**UTP7 (U3 small nucleolar RNA-associated protein 7), Saccharomyces cerevisiae**

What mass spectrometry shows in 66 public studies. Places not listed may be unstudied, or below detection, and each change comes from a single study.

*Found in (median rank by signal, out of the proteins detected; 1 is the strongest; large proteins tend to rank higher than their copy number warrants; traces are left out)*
  cultured cells  no. 1300 of 3400 (57 studies, middle half 1000 to 1600)

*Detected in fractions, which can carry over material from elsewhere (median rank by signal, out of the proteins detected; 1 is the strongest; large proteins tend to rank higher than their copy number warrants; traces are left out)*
  cultured cells, chromatin  no. 160 of 4300 (2 studies, 91 to 220)
  cultured cells, nucleus  no. 270 of 3400 (1 study)
  cultured cells, crude membranes  no. 390 of 3500 (1 study)
  cultured cells, 78,000 g pellet  no. 400 of 2800 (1 study)
  cultured cells, 24,000 g pellet  no. 520 of 3400 (1 study)
  cultured cells, carbonate-washed membranes  no. 490 of 2900 (1 study)
  cultured cells, ribosomes  no. 450 of 1900 (1 study)
  cultured cells, 12,000 g pellet  no. 770 of 3600 (1 study)
  cultured cells, insoluble fraction  no. 780 of 3000 (2 studies, 670 to 890)

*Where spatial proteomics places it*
  nucleus  yeast cells

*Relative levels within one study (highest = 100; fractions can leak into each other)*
  fractions of cultured cells: crude membranes 100, ER membranes, Rtn1 immunoisolation 93, carbonate-washed membranes 90, whole 49
  fractions of cultured cells: 78,000 g pellet 100, 24,000 g pellet 91, 12,000 g pellet 63, 1,000 g pellet 44, down to cytosol 21

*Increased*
  2 h recovery vs YPE growth, wild type — Saccharomyces cerevisiae cells — 1.7x (n=3)

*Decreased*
  tunicamycin (4 h) vs untreated — wild-type Saccharomyces cerevisiae cells grown in SCD medium — 1.5x (n=4)
  nitrogen limitation (C/N 30) vs carbon limitation — Saccharomyces cerevisiae chemostat cultures at dilution rate 0.2 per hour — 1.9x (n=2)
  nitrogen limitation (C/N 50) vs carbon limitation — Saccharomyces cerevisiae chemostat cultures at dilution rate 0.2 per hour — 2.1x (n=2)
  Zeocin vs untreated, in wild-type cells — chromatin fraction of alpha-factor G1-arrested Saccharomyces cerevisiae cells — 2.3x (n=3)
  42 °C for 60 min vs 25 °C, Hsf1-depleted Msn2/4-deleted cells — Saccharomyces cerevisiae cells — 2.2x (n=3)
  Hsf1 depletion with Msn2/Msn4 deletion vs wild type, at 42 °C for 60 min — Saccharomyces cerevisiae cells — 3.2x (n=3)
  42 °C for 30 min vs 25 °C, Hsf1-depleted Msn2/4-deleted cells — Saccharomyces cerevisiae anchor-away strain cells — 1.5x (n=3)
  Hsf1 depletion with Msn2/Msn4 deletion vs control strain, at 42 °C for 30 min — Saccharomyces cerevisiae anchor-away strain cells — 1.5x (n=3)
  desiccated and rehydrated soluble fraction vs total lysate — clarified lysate of Saccharomyces cerevisiae BY4742 cells from log-phase culture — 2x (n=3)
  2 ug/ml tunicamycin (3 h) vs untreated — whole-cell homogenate of Saccharomyces cerevisiae (strain SSY122) cells grown in SCD medium — 1.5x (n=3)
  ethanol vs glucose as carbon source, wild type — Saccharomyces cerevisiae cells — 1.7x (n=4)

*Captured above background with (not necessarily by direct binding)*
  eGFP-Atg8 pull-down (wild-type Ede1) vs untagged control — anti-GFP pull-downs from rapamycin-treated Saccharomyces cerevisiae cells — 3.6x (n=4)
  eGFP-Atg8 pull-down (Ede1 AIM mutant) vs untagged control — anti-GFP pull-downs from rapamycin-treated Saccharomyces cerevisiae cells — 4.6x (n=4)
  Pwp2-GFP pull-down vs GFP alone, both with empty vector — GFP-Trap pull-downs from baker's yeast cells — 40x (n=4)
  Pwp2-GFP pull-down vs GFP alone, both with b2-DHFR clogger induced — GFP-Trap pull-downs from baker's yeast cells — 33x (n=4)
  Utp18-GFP pull-down vs GFP alone, both with empty vector — GFP-Trap pull-downs from baker's yeast cells — 29x (n=4)
  Utp18-GFP pull-down vs GFP alone, both with b2-DHFR clogger induced — GFP-Trap pull-downs from baker's yeast cells — 20x (n=4)

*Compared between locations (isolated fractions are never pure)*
  pellet vs supernatant fraction, unstressed — high-speed sedimentation fractions of cross-linked lysate of Saccharomyces cerevisiae cells expressing Myc-tagged Tpk3 — 3.1x higher (n=3)
  Elo3-isolated ER membranes vs whole cell lysate — Saccharomyces cerevisiae cells expressing Elo3 bait grown in SCD complete medium — 3x lower (n=3)
  Rtn1-isolated ER membranes vs whole cell lysate — Saccharomyces cerevisiae cells expressing Rtn1 bait grown in SCD complete medium — 3.3x lower (n=3)